# Mycoplasma gallisepticum S6 expressing dCas9 compared with untransformed cells

Catalytically dead Cas9 (dCas9) from Streptococcus pyogenes binds DNA at sites chosen by a guide RNA without cutting it, and is used to silence genes by CRISPR interference. Here Mycoplasma gallisepticum S6 was transformed with a transposon vector expressing dCas9 and the tetracycline resistance protein TetM, without a guide RNA against any gene. Two independent transformants were compared with untransformed cells to see how the bacterium responds to carrying the system.

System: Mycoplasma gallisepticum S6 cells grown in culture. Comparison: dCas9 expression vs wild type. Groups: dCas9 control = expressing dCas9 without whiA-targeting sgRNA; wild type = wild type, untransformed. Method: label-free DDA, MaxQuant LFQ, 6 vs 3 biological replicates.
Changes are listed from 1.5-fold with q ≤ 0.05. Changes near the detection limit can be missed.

Of 597 proteins tested, 21 were higher and 22 lower in “dCas9 control” than in “wild type”.

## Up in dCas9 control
F0F1 ATP synthase subunit beta (atpD_2) [A0A0F6CLD8]: 4.1x, 6/6 agree
Uncharacterized protein (GCW_03665) [A0A0F6CLD5]: 4x, 6/6 agree
ATP synthase gamma chain (GCW_03660) [A0A0F6CLD4]: 3.5x, 6/6 agree
Uncharacterized protein (GCW_03740) [A0A0F6CLQ6]: 2.5x, 6/6 agree
50S ribosomal protein L35 (rpmI) [A0A0F6CKL9]: 2.2x, 6/6 agree
VlhA.1.01 variable lipoprotein family protein (GCW_01930) [A0A0F6CKK5]: 2.2x, 6/6 agree
Permease (GCW_02595) [A0A0F6CKU9]: 2.2x, 6/6 agree
DUF31 domain-containing protein (GCW_03685) [A0A0F6CLD9]: 2.2x, 6/6 agree
M-domain IgG blocking protein (GCW_03885) [A0A0F6CLH0]: 1.9x, 6/6 agree
DUF31 domain-containing protein (GCW_03070) [A0A0F6CL28]: 1.7x, 6/6 agree
30S ribosomal protein S18 (rpsR) [A0A0F6CL97]: 1.7x, 6/6 agree
Uncharacterized protein (GCW_02505) [A0A0F6CKT4]: 1.7x, 6/6 agree
Variably expressed lipoprotein and hemagglutinin(VlhA) family protein (GCW_03335) [A0A0F6CL77]: 1.6x, 6/6 agree
Histone-like DNA-binding superfamily protein (hup_2) [A0A0F6CKR5]: 1.6x, 6/6 agree
Uncharacterized protein (GCW_02585) [A0A0F6CKU7]: 1.6x, 6/6 agree
DUF1600 domain-containing protein (GCW_03160) [A0A0F6CL45]: 1.6x, 6/6 agree
50S ribosomal protein L34 (rpmH) [A0A0F6CJR6]: 1.5x, 6/6 agree
Protease (GCW_00500) [A0A0F6CJZ4]: 1.5x, 6/6 agree
Phase-variant protein A (PvpA) domain-containingprotein (pvpA) [A0A0F6CL22]: 1.5x, 6/6 agree
Cytadherence protein B (crmB) [A0A0F6CK71]: 1.5x, 6/6 agree
Amino acid permease (GCW_03095) [A0A0F6CL33]: 1.5x, 6/6 agree

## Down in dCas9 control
VlhA.1.01 variable lipoprotein family protein (GCW_03360) [A0A0F6CL80]: 3.8x, 6/6 agree
Amino acid permease (GCW_01790) [A0A0F6CKI1]: 3.1x, 6/6 agree
Bmp domain-containing protein (GCW_03380) [A0A0F6CL82]: 2.8x, 6/6 agree
Peptidase S8 (GCW_00525) [A0A0F6CJZ7]: 2.2x, 5/5 agree
VlhA.1.06 variable lipoprotein family protein (GCW_03345) [A0A0F6CL78]: 2.1x, 6/6 agree
VlhA.1.02 variable lipoprotein family protein (GCW_02405) [A0A0F6CKS2]: 1.9x, 6/6 agree
VlhA.1.01 variable lipoprotein family protein (GCW_02455) [A0A0F6CKS6]: 1.9x, 6/6 agree
Uncharacterized protein (GCW_02475) [A0A0F6CKS8]: 1.9x, 6/6 agree
Uncharacterized protein (GCW_01250) [A0A0F6CK99]: 1.7x, 6/6 agree
Nitrogen fixation protein NifU (GCW_01600) [A0A0F6CKF0]: 1.7x, 6/6 agree
Guanylate kinase (gmk) [A0A0F6CLC3]: 1.7x, 6/6 agree
Ferritin (GCW_00085) [A0A0F6CJS5]: 1.7x, 6/6 agree
Peptidase S8 (GCW_00960) [A0A0F6CK55]: 1.7x, 6/6 agree
Transcriptional regulator MraZ (mraZ) [A0A0F6CKQ4]: 1.7x, 6/6 agree
Ribose-phosphate pyrophosphokinase (prsA) [A0A0F6CL62]: 1.6x, 6/6 agree
VlhA.3.06 variable lipoprotein family protein (GCW_03370) [A0A0F6CL81]: 1.6x, 6/6 agree
ABC transporter permease (ugpA) [A0A0F6CJU0]: 1.6x, 6/6 agree
Recombinase (recO) [A0A0F6CKP6]: 1.6x, 6/6 agree
NADH oxidase (GCW_02755) [A0A0F6CKX8]: 1.6x, 6/6 agree
CBS domain and DUF21 protein (GCW_02770) [A0A0F6CKY1]: 1.6x, 6/6 agree
Protein NrdI (nrdI) [A0A0F6CJU9]: 1.6x, 6/6 agree
Uncharacterized protein (GCW_02340) [A0A0F6CKR6]: 1.5x, 6/6 agree

Apart from the vector-encoded proteins, the largest increases are an ATP synthase beta-like subunit (atpD_2), an ATP synthase gamma chain and the uncharacterized GCW_03665. Decreases include an amino acid permease, a Bmp domain protein, an S8 peptidase and the cell division regulator MraZ. Several VlhA variable lipoproteins move in both directions, which may reflect clone-to-clone switching of this family; the transformants also differ from untransformed cells in carrying TetM and a transposon insertion. The six dCas9 replicates are repeat cultures of two transformants, not six independent strains.